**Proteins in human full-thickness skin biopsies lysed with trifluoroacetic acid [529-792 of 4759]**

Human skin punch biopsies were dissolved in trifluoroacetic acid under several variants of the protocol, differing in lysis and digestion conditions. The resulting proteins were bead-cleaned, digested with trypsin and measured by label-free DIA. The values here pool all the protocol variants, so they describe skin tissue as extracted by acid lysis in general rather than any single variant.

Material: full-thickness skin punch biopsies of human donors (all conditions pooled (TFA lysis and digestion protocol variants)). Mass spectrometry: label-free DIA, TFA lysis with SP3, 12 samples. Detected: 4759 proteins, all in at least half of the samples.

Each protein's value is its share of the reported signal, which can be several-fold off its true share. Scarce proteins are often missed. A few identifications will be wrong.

529. Serine/arginine-rich splicing factor 3 (SRSF3) | 0.016%
530. Aldehyde dehydrogenase 1A1 (ALDH1A1) | 0.016%
531. Immunoglobulin lambda variable 3-9 (IGLV3-9) | 0.016%
532. Proliferation-associated protein 2G4 (PA2G4) | 0.016%
533. Sarcoplasmic/endoplasmic reticulum calcium ATPase 2 (ATP2A2) | 0.015%
534. Large ribosomal subunit protein uL2 (RPL8) | 0.015%
535. Proteasome subunit alpha type-6 (PSMA6) | 0.015%
536. BTB/POZ domain-containing protein KCTD12 (KCTD12) | 0.015%
537. Transgelin-2 (TAGLN2) | 0.015%
538. Elongation factor Tu, mitochondrial (TUFM) | 0.015%
539. Fibronectin (FN1) | 0.015%
540. Complement component 1 Q subcomponent-binding protein, mitochondrial (C1QBP) | 0.015%
541. Synaptophysin-like protein 1 (SYPL1) | 0.015%
542. Adenine phosphoribosyltransferase (APRT) | 0.015%
543. Laminin subunit beta-3 (LAMB3) | 0.015%
544. Very-long-chain enoyl-CoA reductase (TECR) | 0.015%
545. Lambda-crystallin homolog (CRYL1) | 0.015%
546. Tenascin (TNC) | 0.015%
547. Serine/threonine-protein kinase MRCK beta (CDC42BPB) | 0.015%
548. Guanine nucleotide-binding protein G(i) subunit alpha-2 (GNAI2) | 0.015%
549. Immunoglobulin lambda variable 2-11 (IGLV2-11) | 0.015%
550. Actin-related protein 3 (ACTR3) | 0.015%
551. Annexin A7 (ANXA7) | 0.015%
552. Large ribosomal subunit protein uL22 (RPL17) | 0.015%
553. Pigment epithelium-derived factor (SERPINF1) | 0.015%
554. Splicing factor, proline- and glutamine-rich (SFPQ) | 0.015%
555. Large ribosomal subunit protein eL20 (RPL18A) | 0.015%
556. Lamina-associated polypeptide 2, isoform alpha (TMPO) | 0.015%
557. Collagen alpha-2(IV) chain (COL4A2) | 0.015%
558. Endoplasmic reticulum metallopeptidase 1 (ERMP1) | 0.015%
559. Protein Niban 2 (NIBAN2) | 0.015%
560. Aldehyde dehydrogenase family 3 member A2 (ALDH3A2) | 0.015%
561. Ras-related protein Rab-7a (RAB7A) | 0.015%
562. Sushi repeat-containing protein SRPX (SRPX) | 0.015%
563. Small ribosomal subunit protein eS10 (RPS10) | 0.015%
564. Diphosphomevalonate decarboxylase (MVD) | 0.015%
565. Cytochrome c oxidase subunit 7A2, mitochondrial (COX7A2) | 0.015%
566. Transforming acidic coiled-coil-containing protein 2 (TACC2) | 0.015%
567. Beta-2-microglobulin (B2M) | 0.015%
568. ATP synthase F(0) complex subunit f, mitochondrial (ATP5MF) | 0.015%
569. Acetyl-CoA acetyltransferase, mitochondrial (ACAT1) | 0.015%
570. 14-3-3 protein theta (YWHAQ) | 0.015%
571. Large ribosomal subunit protein uL6 (RPL9) | 0.014%
572. Collagen alpha-1(XII) chain (COL12A1) | 0.014%
573. Pre-mRNA-processing-splicing factor 8 (PRPF8) | 0.014%
574. Target of Myb1 membrane trafficking protein (TOM1) | 0.014%
575. Cytochrome c oxidase subunit 6C (COX6C) | 0.014%
576. Neutral alpha-glucosidase AB (GANAB) | 0.014%
577. Prostaglandin E synthase 3 (PTGES3) | 0.014%
578. Alpha-2-antiplasmin (SERPINF2) | 0.014%
579. Lysozyme C (LYZ) | 0.014%
580. Apolipoprotein E (APOE) | 0.014%
581. Periplakin (PPL) | 0.014%
582. Lysosome-associated membrane glycoprotein 1 (LAMP1) | 0.014%
583. Dynamin-2 (DNM2) | 0.014%
584. Vacuolar protein sorting-associated protein 26A (VPS26A) | 0.014%
585. Parkinson disease protein 7 (PARK7) | 0.014%
586. Gamma-glutamylcyclotransferase (GGCT) | 0.014%
587. T-complex protein 1 subunit delta (CCT4) | 0.014%
588. 26S proteasome non-ATPase regulatory subunit 5 (PSMD5) | 0.014%
589. Trifunctional purine biosynthetic protein adenosine-3 (GART) | 0.014%
590. Immunoglobulin kappa variable 6-21 (IGKV6-21) | 0.014%
591. Tuftelin (TUFT1) | 0.014%
592. Retinol-binding protein 4 (RBP4) | 0.014%
593. Acidic leucine-rich nuclear phosphoprotein 32 family member B (ANP32B) | 0.014%
594. Glyoxalase domain-containing protein 4 (GLOD4) | 0.014%
595. Histidine-rich glycoprotein (HRG) | 0.014%
596. Protein S100-A2 (S100A2) | 0.014%
597. Ribose-5-phosphate isomerase (RPIA) | 0.014%
598. Src substrate cortactin (CTTN) | 0.014%
599. Large ribosomal subunit protein eL30 (RPL30) | 0.014%
600. Septin-2 (SEPTIN2) | 0.014%
601. Protein kinase C and casein kinase substrate in neurons protein 2 (PACSIN2) | 0.014%
602. Glutathione S-transferase 3, mitochondrial (MGST3) | 0.014%
603. Cleavage and polyadenylation specificity factor subunit 7 (CPSF7) | 0.014%
604. Neutrophil defensin 1 (DEFA1/DEFA3) | 0.014%
605. HLA class I histocompatibility antigen, C alpha chain (HLA-C) | 0.014%
606. Leukocyte surface antigen CD47 (CD47) | 0.014%
607. Elongation factor 1-gamma (EEF1G) | 0.014%
608. Actin-related protein 2/3 complex subunit 5 (ARPC5) | 0.014%
609. Echinoderm microtubule-associated protein-like 2 (EML2) | 0.014%
610. Alcohol dehydrogenase class-3 (ADH5) | 0.014%
611. Septin-8 (SEPTIN8) | 0.014%
612. RuvB-like 2 (RUVBL2) | 0.014%
613. Cancer-related nucleoside-triphosphatase (NTPCR) | 0.014%
614. Guanine nucleotide-binding protein G(I)/G(S)/G(O) subunit gamma-12 (GNG12) | 0.014%
615. Trimethyllysine dioxygenase, mitochondrial (TMLHE) | 0.014%
616. Cytochrome c oxidase subunit 4 isoform 1, mitochondrial (COX4I1) | 0.014%
617. Ras-related C3 botulinum toxin substrate 1 (RAC1) | 0.014%
618. Glycine amidinotransferase, mitochondrial (GATM) | 0.013%
619. Cell division control protein 42 homolog (CDC42) | 0.013%
620. 2-oxoglutarate dehydrogenase complex component E1 (OGDH) | 0.013%
621. Small ribosomal subunit protein eS25 (RPS25) | 0.013%
622. Nucleoside diphosphate kinase B (NME2) | 0.013%
623. Actin-binding LIM protein 1 (ABLIM1) | 0.013%
624. DNA-dependent protein kinase catalytic subunit (PRKDC) | 0.013%
625. Myelin protein P0 (MPZ) | 0.013%
626. Eukaryotic translation initiation factor 2 subunit 1 (EIF2S1) | 0.013%
627. Testin (TES) | 0.013%
628. Small ubiquitin-related modifier 2 (SUMO2) | 0.013%
629. Cysteine and glycine-rich protein 1 (CSRP1) | 0.013%
630. Adenosylhomocysteinase (AHCY) | 0.013%
631. Reticulon-3 (RTN3) | 0.013%
632. Adipocyte enhancer-binding protein 1 (AEBP1) | 0.013%
633. Ras-related protein Rab-21 (RAB21) | 0.013%
634. DNA-directed RNA polymerase II subunit RPB7 (POLR2G) | 0.013%, found in 10 of 12
635. Superoxide dismutase [Mn], mitochondrial (SOD2) | 0.013%
636. Fructose-bisphosphate aldolase C (ALDOC) | 0.013%
637. Phosphoglucomutase-1 (PGM1) | 0.013%
638. Tubulin beta-2A chain (TUBB2A) | 0.013%
639. Glutathione S-transferase kappa 1 (GSTK1) | 0.013%
640. Keratin, type II cytoskeletal 2 oral (KRT76) | 0.013%, found in 11 of 12
641. Nuclear transport factor 2 (NUTF2) | 0.013%
642. Protein-glutamine gamma-glutamyltransferase 2 (TGM2) | 0.013%, found in 11 of 12
643. Prohibitin-2 (PHB2) | 0.013%
644. Nascent polypeptide-associated complex subunit alpha, muscle-specific form (NACA) | 0.013%
645. N-acylglucosamine 2-epimerase (RENBP) | 0.013%
646. Nidogen-1 (NID1) | 0.013%
647. Immunoglobulin lambda variable 1-47 (IGLV1-47) | 0.013%
648. Hepatoma-derived growth factor (HDGF) | 0.013%
649. Heterogeneous nuclear ribonucleoprotein A/B (HNRNPAB) | 0.013%
650. Cytochrome b5 (CYB5A) | 0.013%
651. Protein deacetylase HDAC6 (HDAC6) | 0.013%
652. Nucleosome assembly protein 1-like 4 (NAP1L4) | 0.013%
653. Fatty acid-binding protein, adipocyte (FABP4) | 0.013%
654. Rho GTPase-activating protein 1 (ARHGAP1) | 0.013%
655. Acylglycerol kinase, mitochondrial (AGK) | 0.013%
656. Liver carboxylesterase 1 (CES1) | 0.013%
657. ATP synthase F(0) complex subunit g, mitochondrial (ATP5MG) | 0.013%
658. Integrin alpha-5 (ITGA5) | 0.013%
659. T-complex protein 1 subunit alpha (TCP1) | 0.013%
660. NADH dehydrogenase [ubiquinone] iron-sulfur protein 2, mitochondrial (NDUFS2) | 0.012%
661. Plasminogen activator inhibitor 2 (SERPINB2) | 0.012%
662. Claudin-1 (CLDN1) | 0.012%
663. ATP synthase F(1) complex subunit gamma, mitochondrial (ATP5F1C) | 0.012%
664. Complement component C9 (C9) | 0.012%
665. Nucleolar protein 56 (NOP56) | 0.012%
666. Amine oxidase [copper-containing] 3 (AOC3) | 0.012%
667. Staphylococcal nuclease domain-containing protein 1 (SND1) | 0.012%
668. Lamin-B2 (LMNB2) | 0.012%
669. Hematopoietic progenitor cell antigen CD34 (CD34) | 0.012%
670. Selenocysteine lyase (SCLY) | 0.012%, found in 11 of 12
671. Poly(rC)-binding protein 2 (PCBP2) | 0.012%
672. Catenin beta-1 (CTNNB1) | 0.012%
673. Alpha-actinin-1 (ACTN1) | 0.012%
674. Serine/threonine-protein phosphatase PP1-beta catalytic subunit (PPP1CB) | 0.012%
675. E3 ubiquitin-protein ligase TRIM47 (TRIM47) | 0.012%
676. Fumarate hydratase, mitochondrial (FH) | 0.012%
677. Kallistatin (SERPINA4) | 0.012%
678. Collagen alpha-6(VI) chain (COL6A6) | 0.012%
679. Interleukin-33 (IL33) | 0.012%
680. ATP-dependent RNA helicase DDX1 (DDX1) | 0.012%
681. NADPH:adrenodoxin oxidoreductase, mitochondrial (FDXR) | 0.012%
682. Phosphopantothenate--cysteine ligase (PPCS) | 0.012%
683. Immunoglobulin kappa variable 1-5 (IGKV1-5) | 0.012%
684. COP9 signalosome complex subunit 6 (COPS6) | 0.012%
685. Amine oxidase [flavin-containing] A (MAOA) | 0.012%
686. Serine/arginine-rich splicing factor 1 (SRSF1) | 0.012%
687. Catechol O-methyltransferase (COMT) | 0.012%
688. Collagen alpha-1(XVII) chain (COL17A1) | 0.012%
689. Small ribosomal subunit protein eS12 (RPS12) | 0.012%
690. Isocitrate dehydrogenase [NADP], mitochondrial (IDH2) | 0.012%
691. Caveolae-associated protein 3 (CAVIN3) | 0.012%
692. Serum paraoxonase/arylesterase 1 (PON1) | 0.012%
693. Tripeptidyl-peptidase 1 (TPP1) | 0.012%
694. Serine/arginine-rich splicing factor 2 (SRSF2) | 0.012%
695. Rho GDP-dissociation inhibitor 2 (ARHGDIB) | 0.012%
696. Immunoglobulin heavy variable 6-1 (IGHV6-1) | 0.012%
697. Serine/threonine-protein phosphatase 2A 65 kDa regulatory subunit A alpha isoform (PPP2R1A) | 0.012%
698. Immunoglobulin heavy variable 3-30 (IGHV3-30/IGHV3-30-5) | 0.012%
699. T-complex protein 1 subunit theta (CCT8) | 0.012%
700. mRNA (2'-O-methyladenosine-N(6)-)-methyltransferase (PCIF1) | 0.012%, found in 11 of 12
701. Dihydropyrimidinase-related protein 3 (DPYSL3) | 0.012%
702. Ubiquitin-conjugating enzyme E2 N (UBE2N) | 0.012%
703. Epoxide hydrolase 1 (EPHX1) | 0.012%
704. Alpha-aminoadipic semialdehyde dehydrogenase (ALDH7A1) | 0.012%
705. Cytochrome b-c1 complex subunit 2, mitochondrial (UQCRC2) | 0.012%
706. Thiol S-methyltransferase TMT1A (TMT1A) | 0.012%
707. Glutathione S-transferase Mu 2 (GSTM2) | 0.012%
708. Small nuclear ribonucleoprotein E (SNRPE) | 0.012%
709. HLA class I histocompatibility antigen, alpha chain E (HLA-E) | 0.011%
710. Y-box-binding protein 3 (YBX3) | 0.011%
711. Tumor-associated calcium signal transducer 2 (TACSTD2) | 0.011%
712. Syndecan-1 (SDC1) | 0.011%
713. Large ribosomal subunit protein eL38 (RPL38) | 0.011%
714. Dolichyl-phosphate beta-glucosyltransferase (ALG5) | 0.011%, found in 11 of 12
715. Myosin-14 (MYH14) | 0.011%
716. Stomatin (STOM) | 0.011%
717. Adipocyte plasma membrane-associated protein (APMAP) | 0.011%
718. Serine/arginine-rich splicing factor 7 (SRSF7) | 0.011%
719. Probable ATP-dependent RNA helicase DDX17 (DDX17) | 0.011%
720. Bleomycin hydrolase (BLMH) | 0.011%
721. Glutathione peroxidase 3 (GPX3) | 0.011%
722. Large ribosomal subunit protein eL36 (RPL36) | 0.011%
723. Dermokine (DMKN) | 0.011%
724. Catenin alpha-1 (CTNNA1) | 0.011%
725. Myristoylated alanine-rich C-kinase substrate (MARCKS) | 0.011%
726. Annexin A11 (ANXA11) | 0.011%
727. Glucosidase 2 subunit beta (PRKCSH) | 0.011%
728. NSFL1 cofactor p47 (NSFL1C) | 0.011%
729. Nesprin-2 (SYNE2) | 0.011%
730. Aldo-keto reductase family 1 member A1 (AKR1A1) | 0.011%
731. Sodium/potassium-transporting ATPase subunit beta-3 (ATP1B3) | 0.011%
732. Protein SET (SET) | 0.011%
733. Myosin regulatory light polypeptide 9 (MYL9) | 0.011%
734. Non-selective voltage-gated ion channel VDAC3 (VDAC3) | 0.011%
735. Perilipin-3 (PLIN3) | 0.011%
736. Leukocyte elastase inhibitor (SERPINB1) | 0.011%
737. Calpastatin (CAST) | 0.011%
738. Myosin light chain kinase, smooth muscle (MYLK) | 0.011%
739. Stress-induced-phosphoprotein 1 (STIP1) | 0.011%
740. Protein phosphatase 3 catalytic subunit alpha (PPP3CA) | 0.011%
741. Coronin-1C (CORO1C) | 0.011%
742. Probable non-functional immunoglobulin kappa variable 2D-24 (IGKV2D-24/IGKV2-24) | 0.011%
743. Proteasome subunit beta type-1 (PSMB1) | 0.011%
744. Heterogeneous nuclear ribonucleoprotein L (HNRNPL) | 0.011%
745. RNA-binding protein 3 (RBM3) | 0.011%
746. Large ribosomal subunit protein eL42 (RPL36A) | 0.011%
747. Integrin beta-1 (ITGB1) | 0.011%
748. Ubiquitin-protein ligase E3A (UBE3A) | 0.011%
749. Trafficking protein particle complex subunit 1 (TRAPPC1) | 0.011%
750. 26S proteasome non-ATPase regulatory subunit 8 (PSMD8) | 0.011%
751. Complement C1q subcomponent subunit B (C1QB) | 0.011%
752. Small nuclear ribonucleoprotein-associated proteins B and B' (SNRPB/SNRPN) | 0.011%
753. Afamin (AFM) | 0.011%
754. Collagen alpha-1(XXI) chain (COL21A1) | 0.011%
755. Complement factor I (CFI) | 0.011%
756. Hydroxyacyl-coenzyme A dehydrogenase, mitochondrial (HADH) | 0.011%
757. Utrophin (UTRN) | 0.011%
758. Ras-related protein Rab-6A (RAB6A) | 0.011%
759. Interleukin enhancer-binding factor 2 (ILF2) | 0.011%
760. NADH dehydrogenase [ubiquinone] iron-sulfur protein 3, mitochondrial (NDUFS3) | 0.011%
761. Proteasome subunit alpha type-5 (PSMA5) | 0.011%
762. B-cell receptor-associated protein 31 (BCAP31) | 0.011%
763. Ras-related protein Rap-1b (RAP1B) | 0.011%
764. Mitotic checkpoint protein BUB3 (BUB3) | 0.011%
765. Complement factor H-related protein 2 (CFHR2) | 0.011%
766. Aspartate aminotransferase, mitochondrial (GOT2) | 0.011%
767. Filaggrin-2 (FLG2) | 0.011%
768. Ly6/PLAUR domain-containing protein 3 (LYPD3) | 0.011%
769. Splicing factor U2AF 65 kDa subunit (U2AF2) | 0.01%
770. Small ribosomal subunit protein eS21 (RPS21) | 0.01%
771. Ubiquitin thioesterase OTUB1 (OTUB1) | 0.01%
772. Large ribosomal subunit protein eL28 (RPL28) | 0.01%
773. Prostaglandin reductase 1 (PTGR1) | 0.01%
774. 5'-AMP-activated protein kinase catalytic subunit alpha-1 (PRKAA1) | 0.01%
775. CD2-associated protein (CD2AP) | 0.01%
776. Angiotensinogen (AGT) | 0.01%
777. D-dopachrome decarboxylase (DDT) | 0.01%
778. Golgi-specific brefeldin A-resistance guanine nucleotide exchange factor 1 (GBF1) | 0.01%
779. Lymphocyte antigen 6D (LY6D) | 0.01%
780. Elongation factor 1-delta (EEF1D) | 0.01%
781. V-type proton ATPase 116 kDa subunit a 1 (ATP6V0A1) | 0.01%
782. Mitogen-activated protein kinase 1 (MAPK1) | 0.01%
783. 3-hydroxyacyl-CoA dehydrogenase type-2 (HSD17B10) | 0.01%
784. Aspartate--tRNA ligase, cytoplasmic (DARS1) | 0.01%
785. COP9 signalosome complex subunit 7a (COPS7A) | 0.01%
786. Immunoglobulin heavy variable 3-72 (IGHV3-72) | 0.01%, found in 8 of 12
787. Cytoplasmic dynein 1 heavy chain 1 (DYNC1H1) | 0.01%
788. Histone-binding protein RBBP4 (RBBP4) | 0.01%
789. Proteasome subunit alpha type-7 (PSMA7) | 0.01%
790. Tight junction protein 1 (TJP1) | 0.01%
791. Cytochrome b-c1 complex subunit 1, mitochondrial (UQCRC1) | 0.01%
792. Ras-related protein Ral-A (RALA) | 0.01%